## Proteins in Mag-Net-captured plasma particles of Sprague-Dawley rats (rows 1–309 of 5881)

Membrane-associated particles were captured from the blood plasma of Sprague-Dawley rats, the non-diabetic controls here, and analysed by data-independent acquisition mass spectrometry. Mag-Net uses strong anion-exchange magnetic beads to collect a mixed population of membrane-bound particles from plasma, such as extracellular vesicles. Lipoproteins and plasma proteins that adhere to these particles are co-captured.

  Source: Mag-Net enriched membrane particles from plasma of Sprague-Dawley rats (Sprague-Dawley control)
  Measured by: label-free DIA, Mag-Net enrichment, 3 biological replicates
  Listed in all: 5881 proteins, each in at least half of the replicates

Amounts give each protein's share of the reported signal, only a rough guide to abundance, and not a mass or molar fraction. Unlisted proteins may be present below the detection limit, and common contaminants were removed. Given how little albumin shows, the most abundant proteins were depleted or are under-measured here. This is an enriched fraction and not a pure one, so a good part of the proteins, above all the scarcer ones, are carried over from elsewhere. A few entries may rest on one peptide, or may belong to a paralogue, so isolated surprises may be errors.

| rank | gene | protein | share (%) | known location |
| --- | --- | --- | --- | --- |
| 1 | A1i3 | Alpha-1-inhibitor 3 | 12 | secreted |
| 2 | Apoe | Apolipoprotein E | 8.3 | secreted and extracellular space |
| 3 | Fn1 | Fibronectin | 4.4 | secreted and extracellular space |
| 4 | C4 | Complement C4 | 2.6 | secreted and cell surface |
| 5 | Fga | Fibrinogen alpha chain | 1.8 | secreted |
| 6 | C4bpa | C4b-binding protein alpha chain | 1.6 | secreted |
| 7 | Apoa1 | Apolipoprotein A-I | 1.5 | secreted |
| 8 | Ambp | Protein AMBP | 1.4 | secreted and endoplasmic reticulum |
| 9 | Itih2 | Inter-alpha-trypsin inhibitor heavy chain 2 | 1.4 |  |
| 10 | Thbs1 | Thrombospondin 1 | 1.3 |  |
| 11 | F10 | Coagulation factor X | 1.2 | secreted |
| 12 | Itih1 | Inter-alpha trypsin inhibitor, heavy chain 1 | 1.1 |  |
| 13 | A1m | Alpha-1-macroglobulin | 1 | secreted |
| 14 | Tubb4b | Tubulin beta-4B chain | 1 | cytoplasm and cytoskeleton |
| 15 | F9 | Coagulation factor IX | 1 | secreted |
| 16 | Fgb | Fibrinogen beta chain | 1 | secreted |
| 17 | Serpina10 | Protein Z-dependent protease inhibitor | 0.97 | secreted |
| 18 | Fgg | Fibrinogen gamma chain | 0.97 | secreted |
| 19 | Proz | Protein Z, vitamin K-dependent plasma glycoprotein | 0.92 |  |
| 20 | Serpind1 | Heparin cofactor 2 | 0.9 |  |
| 21 | Vtn | Aa1018 | 0.88 |  |
| 22 | Myh9 | Myosin-9 | 0.86 | cytoplasm and cytoskeleton |
| 23 | C1s | Complement C1s subcomponent | 0.85 | secreted and cell surface |
| 24 | Apoa4 | Apolipoprotein A-IV | 0.78 | secreted |
| 25 | P20762 | Ig gamma-2C chain C region | 0.77 |  |
| 26 | C4b | Complement C4B (Chido blood group) | 0.72 |  |
| 27 | Kng1 | Kininogen-1 | 0.71 | secreted and extracellular space |
| 28 | Apoc1 | Apolipoprotein C-I | 0.69 | secreted |
| 29 | Pf4 | Platelet factor 4 | 0.64 | secreted |
| 30 | F2 | Prothrombin | 0.63 |  |
| 31 | Alb | Albumin | 0.62 | secreted |
| 32 | Flna | Filamin A | 0.59 |  |
| 33 | Mug1 | Murinoglobulin-1 | 0.58 | secreted |
| 34 | F5 | Coagulation factor V | 0.58 |  |
| 35 | Serping1 | Plasma protease C1 inhibitor | 0.57 | secreted |
| 36 | Tuba4a | Tubulin alpha-4A chain | 0.51 | cytoplasm and cytoskeleton |
| 37 | Clu | Clusterin | 0.5 | secreted and nucleus |
| 38 | Myl6 | Myosin light polypeptide 6 | 0.49 |  |
| 39 | Apoa2 | Apolipoprotein A-II | 0.48 | secreted |
| 40 | Tubb1 | Tubulin beta chain | 0.42 |  |
| 41 | Lum | Lumican | 0.41 | secreted and extracellular space |
| 42 | Itih3 | Inter-alpha-trypsin inhibitor heavy chain H3 | 0.41 | secreted |
| 43 | C3 | Complement C3 | 0.39 | secreted and cell surface |
| 44 | Tpm4 | Tropomyosin alpha-4 chain | 0.39 | cytoplasm and cytoskeleton |
| 45 | Gpx3 | Glutathione peroxidase 3 | 0.38 | secreted |
| 46 | Pros1 | Vitamin K-dependent protein S | 0.35 | secreted |
| 47 | Ube2o | Ubiquitin-conjugating enzyme E2O | 0.34 |  |
| 48 | Ywhae | 14-3-3 protein epsilon | 0.31 | nucleus and cytoplasm |
| 49 | Itgb3 | Integrin beta-3 | 0.31 | cell membrane and cell projection |
| 50 | Cpn2 | Carboxypeptidase N subunit 2 | 0.29 |  |
| 51 | ENSRNOG00000064589 | Ig-like domain-containing protein | 0.28 |  |
| 52 | Tpm3 | Tropomyosin alpha-3 chain | 0.28 | cytoplasm and cytoskeleton |
| 53 | LOC100911413 | Deleted in malignant brain tumors 1 protein | 0.27 |  |
| 54 | Proc | Vitamin K-dependent protein C | 0.26 | secreted and Golgi |
| 55 | Tln1 | Talin 1 | 0.26 |  |
| 56 | Ahsg | Alpha-2-HS-glycoprotein | 0.25 | secreted |
| 57 | Gp1bb | Platelet glycoprotein Ib beta chain | 0.25 | membrane |
| 58 | Calr | Calreticulin | 0.23 | endoplasmic reticulum and cytoplasm |
| 59 | Rap1b | Ras-related protein Rap-1b | 0.23 | cell membrane and cytoplasm |
| 60 | Pon1 | Serum paraoxonase/arylesterase 1 | 0.22 | secreted and extracellular space |
| 61 | Serpina1 | Alpha-1-antiproteinase | 0.21 | secreted |
| 62 | Apoc2 | Apolipoprotein C-II | 0.21 | secreted |
| 63 | Apob | Apolipoprotein B-100 | 0.2 | cytoplasm and secreted |
| 64 | Gpld1 | Phosphatidylinositol-glycan-specific phospholipase D | 0.2 | secreted |
| 65 | Cp | Ceruloplasmin | 0.19 | secreted |
| 66 | Hsp90b1 | Endoplasmin | 0.19 | endoplasmic reticulum and sarcoplasmic reticulum lumen |
| 67 | Actn1 | Alpha-actinin-1 | 0.18 | cytoplasm and cytoskeleton |
| 68 | Itga2b | Integrin subunit alpha 2b | 0.18 |  |
| 69 | Hrg | Histidine-rich glycoprotein | 0.18 | secreted |
| 70 | Hspa5 | Endoplasmic reticulum chaperone BiP | 0.18 | endoplasmic reticulum and melanosome |
| 71 | Calm1/Calm2/Calm3 | Calmodulin-1 | 0.17 | cytoplasm and cytoskeleton |
| 72 | Gp1ba | Glycoprotein Ib platelet subunit alpha | 0.17 |  |
| 73 | Apoc4 | Apolipoprotein C-IV | 0.16 | secreted |
| 74 | Tubb3 | Tubulin beta-3 chain | 0.15 | cytoplasm and cytoskeleton |
| 75 | Psma7 | Proteasome subunit alpha type-7 | 0.15 | cytoplasm and nucleus |
| 76 | Apoh | Beta-2-glycoprotein 1 | 0.15 | secreted |
| 77 | Fgl2 | Fibrinogen-like 2 | 0.15 |  |
| 78 | Gapdh | Glyceraldehyde-3-phosphate dehydrogenase | 0.14 | cytoplasm and cytosol |
| 79 | Tuba1c | Tubulin alpha-1C chain | 0.14 | cytoplasm and cytoskeleton |
| 80 | Psma4 | Proteasome subunit alpha type-4 | 0.14 | cytoplasm and nucleus |
| 81 | Cpamd8 | C3 and PZP-like, alpha-2-macroglobulin domain containing 8 | 0.13 |  |
| 82 | Psma1 | Proteasome subunit alpha type-1 | 0.13 | cytoplasm and nucleus |
| 83 | Igh-1a | Ig gamma-2B chain C region | 0.13 |  |
| 84 | Q505I4 | UPF0235 protein C15orf40 homolog | 0.13 |  |
| 85 | Igg-2a | Ig gamma-2A chain C region | 0.13 |  |
| 86 | Plek | Pleckstrin | 0.13 |  |
| 87 | Rlc-a | Myosin regulatory light chain RLC-A | 0.13 |  |
| 88 | Rab27b | Ras-related protein Rab-27B | 0.12 | membrane and late endosome |
| 89 | Vdac2 | Non-selective voltage-gated ion channel VDAC2 | 0.12 | mitochondrion and membrane |
| 90 | Capn2 | Calpain-2 catalytic subunit | 0.12 | cytoplasm and cell membrane |
| 91 | Rtn4 | Reticulon-4 | 0.12 | endoplasmic reticulum and cell membrane |
| 92 | Crp | C-reactive protein | 0.12 | secreted |
| 93 | Gsn | Gelsolin | 0.12 | secreted and cytoplasm |
| 94 | Masp1 | Mannan-binding lectin serine protease 1 | 0.12 | secreted |
| 95 | Pdia6 | Protein disulfide-isomerase A6 | 0.12 | endoplasmic reticulum and cell membrane |
| 96 | P20759 | Ig gamma-1 chain C region | 0.12 |  |
| 97 | Serpina3k | Serine protease inhibitor A3K | 0.12 | secreted |
| 98 | Tubb2a | Tubulin beta-2A chain | 0.12 | cytoplasm and cytoskeleton |
| 99 | Actb/Actg1 | Actin, cytoplasmic 1 | 0.12 | cytoplasm and cytoskeleton |
| 100 | Fcrl1 | Fc receptor-like 1 | 0.11 |  |
| 101 | Cavin2 | Caveolae-associated protein 2 | 0.11 | cytoplasm and cytosol |
| 102 | Myh10 | Myosin-10 | 0.11 | cell projection and lamellipodium |
| 103 | Vwf | von Willebrand factor | 0.1 | secreted and extracellular space |
| 104 | Cd93 | Complement component C1q receptor | 0.1 | cell membrane |
| 105 | Ywhah | 14-3-3 protein eta | 0.099 | cytoplasm |
| 106 | Slc25a5 | ADP/ATP translocase 2 | 0.098 | mitochondrion and membrane |
| 107 | Gp5 | Platelet glycoprotein V | 0.098 | membrane |
| 108 | Igfals | Insulin-like growth factor-binding protein complex acid labile subunit | 0.096 | secreted and extracellular space |
| 109 | Atp5f1a | ATP synthase F(1) complex subunit alpha, mitochondrial | 0.096 | mitochondrion and cell membrane |
| 110 | Bin2 | Bridging integrator 2 | 0.096 | cytoplasm and cell projection |
| 111 | C4bpb | C4b-binding protein beta chain | 0.095 | secreted |
| 112 | F7 | Coagulation factor VII | 0.094 | secreted |
| 113 | Sfn | Stratifin | 0.094 |  |
| 114 | C9 | Complement component C9 | 0.094 | secreted and target cell membrane |
| 115 | Rac1 | Ras-related C3 botulinum toxin substrate 1 | 0.094 | cell membrane and melanosome |
| 116 | Cd44 | CD44 antigen | 0.094 | cell membrane and cell projection |
| 117 | Pi16 | Peptidase inhibitor 16 | 0.093 |  |
| 118 | Ptpn11 | Tyrosine-protein phosphatase non-receptor type 11 | 0.091 | cytoplasm |
| 119 | Psmb4 | Proteasome subunit beta type-4 | 0.091 | cytoplasm and nucleus |
| 120 | Ecm1 | Extracellular matrix protein 1 | 0.09 | secreted and extracellular space |
| 121 | Eif2s3 | Eukaryotic translation initiation factor 2 subunit 3, X-linked | 0.09 | cytoplasm and cytosol |
| 122 | Hspa8 | Heat shock cognate 71 kDa protein | 0.09 | cytoplasm and melanosome |
| 123 | Tf | Serotransferrin | 0.089 | secreted |
| 124 | Gc | Vitamin D-binding protein | 0.088 | secreted |
| 125 | Ywhag | 14-3-3 protein gamma | 0.086 | cytoplasm and cytosol |
| 126 | Serpina4 | Serpin family A member 4 | 0.085 |  |
| 127 | Actbl2 | Actin, beta-like 2 | 0.085 |  |
| 128 | Treml1 | Triggering receptor expressed on myeloid cells-like 1 | 0.085 |  |
| 129 | Ywhaq | 14-3-3 protein theta | 0.084 | cytoplasm |
| 130 | Eif5a | Eukaryotic translation initiation factor 5A-1 | 0.081 | cytoplasm and nucleus |
| 131 | Apom | Apolipoprotein M | 0.081 | secreted |
| 132 | Thbs4 | Thrombospondin-4 | 0.08 | endoplasmic reticulum and sarcoplasmic reticulum |
| 133 | Tubb5 | Tubulin beta-5 chain | 0.079 | cytoplasm and cytoskeleton |
| 134 | Fermt3 | FERM domain containing kindlin 3 | 0.079 |  |
| 135 | Flnc | Filamin-C | 0.078 | cytoplasm and membrane |
| 136 | Cd9 | CD9 antigen | 0.076 | cell membrane and membrane |
| 137 | Cpn1 | Carboxypeptidase N catalytic chain | 0.075 | secreted and extracellular space |
| 138 | P4hb | Protein disulfide-isomerase | 0.074 | endoplasmic reticulum and melanosome |
| 139 | Hsp90ab1 | Heat shock protein HSP 90-beta | 0.074 | cytoplasm and melanosome |
| 140 | Psmb1 | Proteasome subunit beta type-1 | 0.073 | cytoplasm and nucleus |
| 141 | Mfap4 | Microfibril-associated glycoprotein 4-like | 0.073 |  |
| 142 | Itih4 | Inter-alpha-trypsin inhibitor heavy chain 4 | 0.073 |  |
| 143 | ENSRNOG00000065670 | Ig-like domain-containing protein | 0.073 |  |
| 144 | Psma6 | Proteasome subunit alpha type-6 | 0.073 | cytoplasm and nucleus |
| 145 | Vcp | Transitional endoplasmic reticulum ATPase | 0.073 | cytoplasm and cytosol |
| 146 | Comp | Cartilage oligomeric matrix protein | 0.073 | secreted and extracellular space |
| 147 | Psma2 | Proteasome subunit alpha type-2 | 0.072 | cytoplasm and nucleus |
| 148 | AABR07060872.1 | Ig-like domain-containing protein | 0.072 |  |
| 149 | S100a4 | Protein S100-A4 | 0.072 | secreted and nucleus |
| 150 | Rasgrp2 | RAS guanyl-releasing protein 2 | 0.071 | cytoplasm and cytosol |
| 151 | Capns1 | Calpain small subunit 1 | 0.071 | cytoplasm and cell membrane |
| 152 | Fbln1 | Fibulin-1 | 0.07 |  |
| 153 | Stom | Stomatin | 0.07 |  |
| 154 | Mmrn1 | Multimerin 1 | 0.07 |  |
| 155 | Cap1 | Adenylyl cyclase-associated protein 1 | 0.07 | cell membrane |
| 156 | Psma3 | Proteasome subunit alpha type-3 | 0.07 | cytoplasm and nucleus |
| 157 | ENSRNOG00000063707 | Ig-like domain-containing protein | 0.069 |  |
| 158 | Tmsb4x | Thymosin beta-4 | 0.069 | cytoplasm and cytoskeleton |
| 159 | Cttn | Src substrate cortactin | 0.069 | cytoplasm and cytoskeleton |
| 160 | Habp2 | Factor VII-activating protease | 0.068 | secreted |
| 161 | C1r | C1r protein | 0.067 |  |
| 162 | Chga | Chromogranin-A | 0.067 | cytoplasmic vesicle and secretory vesicle |
| 163 | Fcgbp | Fc fragment of IgG binding protein | 0.066 |  |
| 164 | Timp3 | Metalloproteinase inhibitor 3 | 0.066 | secreted and extracellular space |
| 165 | Pla2g4a | Cytosolic phospholipase A2 | 0.066 | cytoplasm and Golgi |
| 166 | Apon | Apolipoprotein N | 0.066 |  |
| 167 | Tpm1 | Tropomyosin alpha-1 chain | 0.064 | cytoplasm and cytoskeleton |
| 168 | Arhgap45 | Rho GTPase activating protein 45 | 0.063 |  |
| 169 | Ptges3 | Prostaglandin E synthase 3 | 0.063 | cytoplasm |
| 170 | Tnc | Tenascin C | 0.063 |  |
| 171 | Ppbp | Pro-platelet basic protein | 0.062 |  |
| 172 | Serpina3l | Serine protease inhibitor A3L | 0.062 | secreted |
| 173 | Ttr | Transthyretin | 0.062 | secreted |
| 174 | Hpx | Hemopexin | 0.062 | secreted |
| 175 | Hp | Haptoglobin | 0.062 | secreted |
| 176 | Atp2a2 | Sarcoplasmic/endoplasmic reticulum calcium ATPase 2 | 0.061 | endoplasmic reticulum and sarcoplasmic reticulum membrane |
| 177 | Rab1A | Ras-related protein Rab-1A | 0.06 | Golgi and endoplasmic reticulum |
| 178 | ENSRNOG00000065040 | Ig-like domain-containing protein | 0.06 |  |
| 179 | Gp9 | Glycoprotein 9 | 0.06 |  |
| 180 | Clec11a | C-type lectin domain family 11 member A | 0.059 | cytoplasm and secreted |
| 181 | Eef1g | Elongation factor 1-gamma | 0.058 |  |
| 182 | Cfl1 | Cofilin-1 | 0.058 | nucleus and cytoplasm |
| 183 | Fbn1 | Fibrillin 1 | 0.057 |  |
| 184 | Hsp90aa1 | Heat shock protein HSP 90-alpha | 0.057 | nucleus and cytoplasm |
| 185 | Ilk | Scaffold protein ILK | 0.057 | cell junction and focal adhesion |
| 186 | Eef1b2 | Elongation factor 1-beta | 0.057 |  |
| 187 | Rab11b | Ras-related protein Rab-11B | 0.057 | recycling endosome membrane and cytoplasmic vesicle |
| 188 | Psmb2 | Proteasome subunit beta type-2 | 0.056 | cytoplasm and nucleus |
| 189 | C5 | Complement C5 | 0.056 | secreted and target cell membrane |
| 190 | Atp2a3 | Sarcoplasmic/endoplasmic reticulum calcium ATPase 3 | 0.055 | endoplasmic reticulum and sarcoplasmic reticulum membrane |
| 191 | Mgp | Matrix Gla protein | 0.055 | secreted |
| 192 | Cltc | Clathrin heavy chain 1 | 0.055 | cytoplasmic vesicle membrane and membrane |
| 193 | Ywhaz | 14-3-3 protein zeta/delta | 0.054 | cytoplasm and melanosome |
| 194 | Plg | Plasminogen | 0.054 | secreted |
| 195 | B2m | Beta-2-microglobulin | 0.054 | secreted |
| 196 | Lcat | Phosphatidylcholine-sterol acyltransferase | 0.054 | secreted |
| 197 | Lims1 | LIM and senescent cell antigen-like-containing domain protein | 0.054 |  |
| 198 | Gnai2 | Guanine nucleotide-binding protein G(i) subunit alpha-2 | 0.053 | cytoplasm and cell membrane |
| 199 | Calu | Calumenin | 0.053 | endoplasmic reticulum and Golgi |
| 200 | Tgfb1 | Transforming growth factor beta-1 proprotein | 0.053 | secreted and extracellular space |
| 201 | Sptan1 | Spectrin alpha chain, non-erythrocytic 1 | 0.053 | cytoplasm and cytoskeleton |
| 202 | Atp5f1b | ATP synthase F(1) complex catalytic subunit beta, mitochondrial | 0.053 | mitochondrion |
| 203 | Myl1 | Myosin light chain 1/3, skeletal muscle isoform | 0.053 |  |
| 204 | Myl9 | Myosin regulatory light polypeptide 9 | 0.052 | cytoplasm and cytoskeleton |
| 205 | Cdh1 | Cadherin-1 | 0.052 | cell junction and adherens junction |
| 206 | Vcl | Vinculin | 0.051 | cell membrane and cell junction |
| 207 | Cd248 | CD248 molecule | 0.05 |  |
| 208 | Psma5 | Proteasome subunit alpha type-5 | 0.05 | cytoplasm and nucleus |
| 209 | Rtn3 | Reticulon-3 | 0.05 | endoplasmic reticulum and Golgi |
| 210 | Ncam1 | Neural cell adhesion molecule 1 | 0.05 | cell membrane |
| 211 | Jchain | Joining chain of multimeric IgA and IgM | 0.05 |  |
| 212 | Skap2 | Src kinase-associated phosphoprotein 2 | 0.049 | cytoplasm |
| 213 | Fbln5 | Fibulin-5 | 0.049 | secreted and extracellular space |
| 214 | Slc2a3 | Solute carrier family 2, facilitated glucose transporter member 3 | 0.047 | cell membrane and perikaryon |
| 215 | Idh2 | Isocitrate dehydrogenase [NADP], mitochondrial | 0.047 | mitochondrion |
| 216 | Masp2 | Mannan-binding lectin serine protease 2 | 0.047 | secreted |
| 217 | ENSRNOG00000066892 | Ig-like domain-containing protein | 0.047 |  |
| 218 | Flnb | Filamin B | 0.046 |  |
| 219 | Ldha | L-lactate dehydrogenase A chain | 0.046 | cytoplasm |
| 220 | Uri1 | URI1, prefoldin-like chaperone | 0.046 |  |
| 221 | Vdac3 | Non-selective voltage-gated ion channel VDAC3 | 0.045 | mitochondrion and membrane |
| 222 | Spp2 | Secreted phosphoprotein 24 | 0.045 | secreted |
| 223 | Cfhr2 | Complement factor H-related 2 | 0.044 |  |
| 224 | Srgn | Serglycin | 0.044 | cytoplasmic granule and cytolytic granule |
| 225 | Rab14 | Ras-related protein Rab-14 | 0.044 | recycling endosome and early endosome membrane |
| 226 | Prkar2b | cAMP-dependent protein kinase type II-beta regulatory subunit | 0.044 | cytoplasm and cell membrane |
| 227 | Ppp1r3d | Protein phosphatase 1, regulatory subunit 3D | 0.043 |  |
| 228 | Stx11 | Syntaxin 11 | 0.043 |  |
| 229 | Alox12 | Polyunsaturated fatty acid lipoxygenase ALOX12 | 0.042 | cytoplasm and cytosol |
| 230 | Fetub | Fetuin-B | 0.042 | secreted |
| 231 | Rasa3 | Ras GTPase-activating protein 3 | 0.042 |  |
| 232 | Dpt | Dermatopontin | 0.042 |  |
| 233 | RGD1561722 | Ig-like domain-containing protein | 0.041 |  |
| 234 | Sptbn1 | Spectrin beta chain | 0.041 |  |
| 235 | Psmb9 | Proteasome subunit beta type-9 | 0.041 | cytoplasm and nucleus |
| 236 | Zyx | Zyxin | 0.04 |  |
| 237 | Pdia4 | Protein disulfide-isomerase A4 | 0.04 | endoplasmic reticulum and melanosome |
| 238 | Dbnl | Drebrin-like protein | 0.04 | cytoplasm and cytoskeleton |
| 239 | Aqp1 | Aquaporin-1 | 0.039 | cell membrane |
| 240 | Arpc4 | Actin-related protein 2/3 complex subunit 4 | 0.039 |  |
| 241 | Gnaz | Guanine nucleotide-binding protein G(z) subunit alpha | 0.039 | membrane |
| 242 | Serpinc1 | Antithrombin-III | 0.039 |  |
| 243 | Ptms | Parathymosin | 0.039 |  |
| 244 | Cgref1 | Cell growth regulator with EF hand domain protein 1 | 0.039 | secreted |
| 245 | Dkk3 | Dickkopf WNT signaling pathway inhibitor 3 | 0.039 |  |
| 246 | Psmb3 | Proteasome subunit beta type-3 | 0.039 | cytoplasm and nucleus |
| 247 | Ppia | Peptidyl-prolyl cis-trans isomerase A | 0.039 | cytoplasm and secreted |
| 248 | Slc25a3 | Solute carrier family 25 member 3 | 0.038 | mitochondrion |
| 249 | Hbb | Hemoglobin subunit beta-1 | 0.038 |  |
| 250 | Gnb2 | Guanine nucleotide-binding protein G(I)/G(S)/G(T) subunit beta-2 | 0.038 | cytoplasm and perinuclear region |
| 251 | Tmod1 | Tropomodulin-1 | 0.038 | cytoplasm and cytoskeleton |
| 252 | Pde5a | cGMP-specific 3',5'-cyclic phosphodiesterase | 0.038 |  |
| 253 | Cald1 | Non-muscle caldesmon | 0.038 | cytoplasm and cytoskeleton |
| 254 | Tapbp | TAP binding protein | 0.037 |  |
| 255 | Canx | Calnexin | 0.037 | endoplasmic reticulum and mitochondrion |
| 256 | Fyb1 | FYN-binding protein 1 | 0.037 | cytoplasm and nucleus |
| 257 | Hspe1 | 10 kDa heat shock protein, mitochondrial | 0.037 | mitochondrion |
| 258 | Bcap31 | B-cell receptor-associated protein | 0.036 |  |
| 259 | Ppif | Peptidyl-prolyl cis-trans isomerase F, mitochondrial | 0.036 | mitochondrion |
| 260 | AABR07021573.2 | Similar to Actin, cytoplasmic 2 (Gamma-actin) | 0.036 |  |
| 261 | Psmb7 | Proteasome subunit beta type-7 | 0.035 | cytoplasm and nucleus |
| 262 | Psmb8 | Proteasome subunit beta type-8 | 0.035 | cytoplasm and nucleus |
| 263 | Efemp2 | EGF containing fibulin extracellular matrix protein 2 | 0.035 |  |
| 264 | Hyou1 | Hypoxia up-regulated protein 1 | 0.035 | endoplasmic reticulum |
| 265 | Cnn2 | Calponin | 0.035 |  |
| 266 | Ywhab | 14-3-3 protein beta/alpha | 0.035 | cytoplasm and melanosome |
| 267 | Coro1a | Coronin-1A | 0.035 | cytoplasm and cytoskeleton |
| 268 | Colec10 | Collectin subfamily member 10 | 0.035 |  |
| 269 | Cd48 | CD48 antigen | 0.034 | cell membrane and membrane raft |
| 270 | Tuba8 | Tubulin alpha-8 chain | 0.034 | cytoplasm and cytoskeleton |
| 271 | Mapre2 | Microtubule-associated protein RP/EB family member 2 | 0.034 | cytoplasm and cytoskeleton |
| 272 | Coro1b | Coronin-1B | 0.034 | cytoplasm and cytoskeleton |
| 273 | Cand1 | Cullin-associated NEDD8-dissociated protein 1 | 0.034 | cytoplasm and nucleus |
| 274 | Ly6g6f | Lymphocyte antigen 6 complex locus protein G6f | 0.034 | cell membrane |
| 275 | Eef1d | Elongation factor 1-delta | 0.034 | nucleus |
| 276 | F13a1 | Coagulation factor XIII A chain | 0.034 | cytoplasm and secreted |
| 277 | Tagln2 | Transgelin-2 | 0.033 |  |
| 278 | Mpig6b | Megakaryocyte and platelet inhibitory receptor G6b | 0.033 | cell membrane |
| 279 | Sytl4 | Synaptotagmin-like protein 4 | 0.033 | membrane and cytoplasmic vesicle |
| 280 | ENSRNOG00000065952 | Ig-like domain-containing protein | 0.033 |  |
| 281 | Mt-co2 | Cytochrome c oxidase subunit 2 | 0.033 | mitochondrion |
| 282 | Mylk3/Mylk2 | Myosin light chain kinase 3 | 0.033 | cytoplasm |
| 283 | Pdia3 | Protein disulfide-isomerase A3 | 0.033 | endoplasmic reticulum and melanosome |
| 284 | Lyn | Tyrosine-protein kinase Lyn | 0.032 | cell membrane and nucleus |
| 285 | Ppp2r1a | Protein phosphatase 2 scaffold subunit A alpha | 0.032 |  |
| 286 | Kif2a | Kinesin-like protein KIF2A | 0.032 | cytoplasm and cytoskeleton |
| 287 | Cd55 | CD55 molecule (Cromer blood group) | 0.032 |  |
| 288 | Pacsin2 | Protein kinase C and casein kinase substrate in neurons 2 protein | 0.032 | cytoplasm and cytoskeleton |
| 289 | Itgb1 | Integrin beta-1 | 0.032 | cell membrane and cell projection |
| 290 | Cox4i1 | Cytochrome c oxidase subunit 4 isoform 1, mitochondrial | 0.032 | mitochondrion |
| 291 | Omd | Osteomodulin | 0.031 | secreted and extracellular space |
| 292 | Selp | P-selectin | 0.031 | cell membrane |
| 293 | Endod1 | Endonuclease domain containing 1 | 0.031 |  |
| 294 | Ano6 | Anoctamin | 0.031 |  |
| 295 | Copa | Coatomer subunit alpha | 0.031 |  |
| 296 | Nap1l1 | Nucleosome assembly protein 1-like 1 | 0.031 | nucleus and melanosome |
| 297 | Capn8 | Calpain-8 | 0.03 | cytoplasm and Golgi |
| 298 | Arpc5 | Actin-related protein 2/3 complex subunit 5 | 0.03 | cytoplasm and cytoskeleton |
| 299 | Mylk | Myosin light chain kinase, smooth muscle | 0.03 |  |
| 300 | Ptx3 | Pentraxin 3 | 0.03 |  |
| 301 | Rsu1 | Ras suppressor protein 1 | 0.03 |  |
| 302 | Selenop | Selenoprotein P | 0.03 | secreted |
| 303 | Parvb | Parvin, beta | 0.03 |  |
| 304 | ENSRNOG00000067603 | Ig-like domain-containing protein | 0.029 |  |
| 305 | Erbin | Erbb2 interacting protein | 0.029 |  |
| 306 | Ctps1 | CTP synthase | 0.029 |  |
| 307 | Hspa2 | Heat shock-related 70 kDa protein 2 | 0.029 | cytoplasm and cytoskeleton |
| 308 | Mdh2 | Malate dehydrogenase, mitochondrial | 0.029 | mitochondrion |
| 309 | Prkcsh | Protein kinase C substrate 80K-H | 0.029 |  |

Alpha-1-inhibitor 3, apolipoprotein E and fibronectin head the list. Vitamin K-dependent coagulation proteins rank high: factor X, factor IX, protein Z and prothrombin, along with the protein Z-dependent protease inhibitor. Platelet factor 4, integrin beta-3 and the platelet-specific tubulin beta-1 suggest that part of the captured particles come from platelets.